# Mus musculus Actr3 Actin-related protein 3 (entries 1 to 201 of 605)

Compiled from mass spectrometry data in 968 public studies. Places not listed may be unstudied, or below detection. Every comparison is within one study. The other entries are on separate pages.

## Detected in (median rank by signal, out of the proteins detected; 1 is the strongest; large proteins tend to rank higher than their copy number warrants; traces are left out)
- glomeruli — rank 53 of 9700 (1 study)
- γδT17 cells — rank 51 of 6100 (1 study)
- spleen T cells — rank 47 of 3300 (1 study)
- spleen B cells — rank 68 of 5900 (2 studies, 54 to 83)
- preosteoclasts — rank 68 of 5600 (1 study)
- spinal cord macrophages — rank 90 of 8400 (1 study)
- bone marrow neutrophils — rank 64 of 3700 (4 studies, 47 to 140)
- activated CD4+ T cells — rank 72 of 4600 (2 studies, 68 to 76)
- bone marrow monocytes — rank 68 of 4100 (1 study)
- peritoneal macrophages — rank 88 of 6800 (1 study)
- AML cells — rank 81 of 5600 (1 study)
- splenic red pulp macrophages — rank 87 of 6400 (1 study)
- MutuDC cells — rank 88 of 6400 (1 study)
- blood myeloid cells — rank 92 of 6000 (1 study)
- peritoneal exudate cells — rank 82 of 4700 (1 study)
- lung neutrophils — rank 78 of 4000 (2 studies, 70 to 87)
- Hoxb8-derived macrophages — rank 94 of 5100 (2 studies, 87 to 100)
- immortalized bone marrow-derived macrophages — rank 88 of 4400 (5 studies, 70 to 300)
- marginal zone B cells — rank 94 of 4900 (1 study)
- splenic marginal zone B cells — rank 95 of 4900 (1 study)
- spleen — rank 110 of 6100 (13 studies, middle half 89 to 210)
- naive CD4+ T cells — rank 84 of 3500 (4 studies, 53 to 100)
- osteoclasts — rank 84 of 3400 (1 study)
- monocytic MDSCs — rank 62 of 1900 (1 study)
- activated splenocytes — rank 100 of 5000 (1 study)
- cultured microglia — rank 130 of 7000 (1 study)
- bone marrow-derived macrophages — rank 91 of 3600 (13 studies, middle half 68 to 140)
- cytotoxic T cells — rank 120 of 6600 (5 studies, 120 to 150)
- macrophages — rank 120 of 5500 (2 studies, 83 to 150)
- B cells — rank 130 of 6000 (3 studies, 56 to 380)
- alveolar macrophages — rank 100 of 4000 (1 study)
- podocytes — rank 120 of 5500 (2 studies, 80 to 170)
- CD4+ T cells — rank 130 of 6100 (9 studies, middle half 83 to 140)
- bone marrow stromal cells — rank 48 of 800 (1 study)
- lineage-negative bone marrow cells — rank 110 of 4000 (1 study)
- hepatocellular carcinoma tumor — rank 57 of 1100 (1 study)
- kidney glomerulus — rank 160 of 8800 (1 study)
- activated B cells — rank 160 of 7800 (2 studies, 110 to 210)
- naive CD8+ T cells — rank 130 of 4700 (2 studies, 99 to 150)
- splenic CD4+ T cells — rank 76 of 1700 (1 study)
- liver endothelial cells — rank 120 of 4100 (1 study)
- T-cell blasts — rank 120 of 4100 (1 study)
- J774A.1 cells — rank 110 of 3200 (2 studies, 51 to 160)
- mesangial cells — rank 110 of 3500 (1 study)
- gonadal white adipocytes — rank 170 of 7600 (1 study)
- Hoxb8-derived neutrophils — rank 120 of 3900 (1 study)
- iKras PDAC cells — rank 150 of 5100 (1 study)
- bone marrow-derived dendritic cells (Mus musculus with Murine coronavirus) — rank 110 of 2600 (1 study)
- bone marrow-derived dendritic cells — rank 120 of 2900 (2 studies, 85 to 150)
- blood progenitor cells — rank 200 of 8300 (1 study)
- dorsal root ganglion macrophages — rank 96 of 1900 (1 study)
- CD8+ T cells — rank 180 of 6500 (15 studies, middle half 140 to 270)
- peripheral nerve — rank 130 of 2900 (1 study)
- liver sinusoidal endothelial cells — rank 190 of 6500 (1 study)
- distal colon — rank 180 of 6000 (1 study)
- proximal colon — rank 190 of 5900 (1 study)
- pericytes — rank 180 of 5000 (1 study)
- lung adenocarcinoma cells — rank 180 of 5500 (1 study)
- thymus — rank 220 of 7800 (3 studies, 170 to 350)
- natural killer cells — rank 170 of 4600 (2 studies, 110 to 230)
- Ba/F3 cells — rank 180 of 4900 (3 studies, 160 to 220)
- bone marrow pro/pre-B cells — rank 170 of 4200 (1 study)
- intestinal dendritic cells — rank 63 of 580 (1 study)
- T cells — rank 190 of 5100 (4 studies, 100 to 520)
- cecum — rank 170 of 4200 (1 study)
- bone marrow inflammatory monocytes — rank 220 of 6700 (1 study)
- nucleus pulposus — rank 180 of 4300 (1 study)
- bEnd.3 cells — rank 200 of 5300 (2 studies, 110 to 300)
- induced regulatory T cells — rank 180 of 3800 (1 study)
- small intestine — rank 210 of 5200 (3 studies, 150 to 290)
- bone marrow-derived macrophages (Mus musculus with Mycobacterium avium) — rank 130 of 2100 (1 study)
- lymph node T cells — rank 240 of 7000 (1 study)
- tenocytes — rank 230 of 6200 (1 study)
- Th2 cells — rank 250 of 7200 (2 studies, 120 to 380)
- immortalized macrophages — rank 180 of 3400 (2 studies, 130 to 220)
- microglia — rank 230 of 5600 (10 studies, middle half 150 to 260)
- activated T cells — rank 150 of 2300 (1 study)
- pancreatic cancer organoids — rank 230 of 5100 (1 study)
- fetal liver HSPCs — rank 200 of 3800 (1 study)
- cortical neurons (Mus musculus with West Nile virus) — rank 220 of 4800 (1 study)
- glomerular endothelial cells — rank 210 of 4000 (1 study)
- BV-2 cells — rank 260 of 6000 (5 studies, 200 to 590)
- blood basophils — rank 200 of 3700 (1 study)
- leukemia stem cells — rank 260 of 6100 (2 studies, 110 to 410)
- bone marrow — rank 170 of 2600 (5 studies, 78 to 280)
- large intestine — rank 290 of 7300 (1 study)
- preMegE bone marrow progenitors — rank 220 of 4200 (1 study)
- hippocampus — rank 220 of 4100 (49 studies, middle half 170 to 340)
- NCU10K cells — rank 210 of 3600 (1 study)
- synovial fluid — rank 160 of 2000 (1 study)
- cortico-hippocampal neurons — rank 220 of 3800 (1 study)
- peritoneal mast cells — rank 240 of 4700 (1 study)
- stomach — rank 310 of 7700 (3 studies, 300 to 470)
- calvarial osteoblasts — rank 250 of 4800 (1 study)
- cortical astrocytes — rank 230 of 3900 (2 studies, 210 to 240)
- superior mesenteric artery — rank 180 of 2400 (1 study)
- lung fibroblasts — rank 310 of 7100 (1 study)
- IMG microglial cells — rank 330 of 7700 (2 studies, 280 to 380)
- lymph node fibroblastic reticular cells — rank 200 of 2800 (1 study)
- embryonic cerebral cortex — rank 300 of 6200 (2 studies, 140 to 470)
- Hoxb8 progenitor cells — rank 270 of 4800 (1 study)
- TtT/GF cells — rank 180 of 2000 (1 study)
- glomerulus — rank 260 of 4200 (5 studies, 240 to 420)
- Hoxb8-FL cells — rank 200 of 2600 (1 study)
- small cell lung cancer cells — rank 310 of 5700 (1 study)
- cortical neurons — rank 280 of 4900 (9 studies, middle half 210 to 320)
- E0771 cells — rank 320 of 6000 (1 study)
- pre-B cells — rank 230 of 3000 (2 studies, 220 to 240)
- mast cells — rank 340 of 6600 (1 study)
- AML12 cells — rank 270 of 4100 (3 studies, 140 to 290)
- N9 microglia — rank 330 of 6300 (1 study)
- kidney (Mus musculus with Mouse kidney parvovirus) — rank 190 of 2100 (1 study)
- C2C12 cells — rank 330 of 6100 (2 studies, 260 to 400)
- gastric epithelial cells — rank 280 of 4400 (1 study)
- dendritic cells — rank 100 of 560 (1 study)
- BMA3.1A7 cells — rank 320 of 5500 (1 study)
- colon (Mus musculus with Citrobacter rodentium) — rank 300 of 4700 (1 study)
- fibroblasts — rank 350 of 6400 (2 studies, 340 to 350)
- forearm bone — rank 350 of 6400 (1 study)
- dentate gyrus — rank 270 of 3800 (2 studies, 80 to 460)
- aortic root — rank 220 of 2400 (1 study)
- primary neurons — rank 320 of 5000 (2 studies, 250 to 380)
- paw skin — rank 370 of 6900 (2 studies, 360 to 390)
- calvaria — rank 300 of 4600 (1 study)
- cancer-associated fibroblasts — rank 340 of 5500 (1 study)
- prefrontal cortex — rank 340 of 5600 (4 studies, 250 to 600)
- colon — rank 260 of 3300 (12 studies, middle half 240 to 300)
- spinal cord stem cell cultures — rank 320 of 4900 (1 study)
- ovary — rank 380 of 6900 (2 studies, 320 to 440)
- kidney medullary cells — rank 300 of 4200 (1 study)
- corpus callosum — rank 330 of 5100 (2 studies, 250 to 400)
- RAW264.7 cells — rank 290 of 3800 (6 studies, 140 to 310)
- B16 cells — rank 350 of 5600 (1 study)
- subcutaneous white adipose tissue — rank 360 of 6100 (3 studies, 270 to 480)
- intestinal organoids — rank 320 of 4600 (3 studies, 310 to 410)
- midbrain — rank 330 of 5100 (1 study)
- neocortex — rank 340 of 5100 (1 study)
- colon epithelium (Mus musculus with Citrobacter rodentium) — rank 380 of 6300 (1 study)
- lung — rank 330 of 5000 (22 studies, middle half 270 to 490)
- skin fibroblasts — rank 350 of 5400 (1 study)
- cortical cultures — rank 310 of 4200 (1 study)
- alveolar type 2 cells — rank 290 of 3700 (1 study)
- cerebral cortex — rank 320 of 4400 (16 studies, middle half 240 to 390)
- liver-recruited macrophages — rank 320 of 4600 (1 study)
- CLU177 cells — rank 310 of 4100 (1 study)
- brain endothelial cells — rank 270 of 3100 (7 studies, 170 to 500)
- pancreatic cancer cells — rank 410 of 7100 (1 study)
- lung tumor — rank 360 of 5500 (1 study)
- thoracic aorta — rank 320 of 4400 (2 studies, 250 to 390)
- Hepa 1-6 cells — rank 380 of 6100 (2 studies, 380 to 390)
- Paneth cells (Mus musculus with Salmonella enterica) — rank 340 of 4600 (1 study)
- striatum — rank 340 of 4700 (11 studies, middle half 260 to 510)
- aorta — rank 260 of 2800 (6 studies, 200 to 370)
- pelvis — rank 390 of 6100 (1 study)
- embryonic fibroblasts — rank 350 of 4800 (26 studies, middle half 240 to 420)
- RAW264.7 cells (Mus musculus with Streptococcus suis) — rank 270 of 2800 (1 study)
- brain — rank 340 of 4400 (47 studies, middle half 260 to 500)
- hippocampal neurons — rank 450 of 7300 (2 studies, 380 to 520)
- mixed forebrain culture — rank 300 of 3300 (1 study)
- cochlea — rank 190 of 1300 (1 study)
- reprogrammed hepatocytes — rank 330 of 3800 (1 study)
- LM3 cells — rank 400 of 5800 (1 study)
- hepatoma cells — rank 490 of 8600 (1 study)
- cortical cultures (Mus musculus with Human alphaherpesvirus 1) — rank 340 of 4100 (1 study)
- preCFU-E bone marrow progenitors — rank 360 of 4400 (1 study)
- epididymal white adipose tissue — rank 380 of 4800 (5 studies, 230 to 490)
- cardiac outflow tract — rank 430 of 6200 (1 study)
- 3T3-L1 adipocytes — rank 300 of 3000 (1 study)
- hematopoietic progenitor cells — rank 440 of 6600 (1 study)
- ML-1 cells — rank 460 of 7000 (1 study)
- Paneth cells — rank 370 of 4600 (1 study)
- jejunum — rank 370 of 4500 (4 studies, 330 to 990)
- mIMCD-3 cells — rank 390 of 5100 (2 studies, 290 to 500)
- LSK hematopoietic stem and progenitor cells — rank 220 of 1500 (1 study)
- cortical thymic epithelial cells — rank 300 of 2900 (1 study)
- ileum — rank 220 of 1600 (3 studies, 160 to 390)
- medial prefrontal cortex — rank 280 of 2400 (1 study)
- diaphragm — rank 450 of 6100 (1 study)
- cerebral microvessels — rank 270 of 2300 (1 study)
- sciatic nerve — rank 420 of 5500 (6 studies, 210 to 1000)
- sublingual gland — rank 360 of 3900 (1 study)
- C2C12 myoblasts — rank 240 of 1700 (1 study)
- dentate gyrus granule cell layer — rank 360 of 3700 (1 study)
- anterior presomitic mesoderm — rank 510 of 7500 (1 study)
- intestinal epithelial cells — rank 500 of 7300 (1 study)
- caudate putamen — rank 230 of 1500 (1 study)
- neuroblastoma tumor — rank 540 of 8200 (2 studies, 470 to 610)
- embryo head — rank 510 of 7400 (1 study)
- abscess interface (Mus musculus with Staphylococcus aureus) — rank 280 of 2200 (1 study)
- hypothalamus — rank 370 of 3900 (9 studies, middle half 340 to 500)
- somites — rank 520 of 7500 (1 study)
- kidney abscess (Mus musculus with Staphylococcus aureus) — rank 280 of 2100 (1 study)
- thalamus — rank 430 of 5200 (2 studies, 310 to 560)
- posterior presomitic mesoderm — rank 520 of 7400 (1 study)
- astrocytes — rank 500 of 6800 (2 studies, 190 to 800)
- Pfa1 cells — rank 390 of 4100 (1 study)
- oocytes and preimplantation embryos — rank 310 of 2600 (1 study)
- J774A.1 cells (Mus musculus with Mycobacterium smegmatis) — rank 130 of 430 (1 study)
- NIH-3T3 cells — rank 420 of 4600 (8 studies, middle half 290 to 510)
- intestine — rank 480 of 6000 (4 studies, 290 to 1100)
- saliva — rank 320 of 2700 (1 study)